## A0A287PC90 (Uncharacterized protein) in Hordeum vulgare

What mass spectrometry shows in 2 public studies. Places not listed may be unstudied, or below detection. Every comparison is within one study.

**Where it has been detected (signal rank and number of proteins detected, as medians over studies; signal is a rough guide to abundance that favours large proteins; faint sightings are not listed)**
- root; rank 960 of 1900 (1 study)
- shoot; rank 990 of 1800 (1 study)
- root tip; rank 2600 of 3900 (1 study)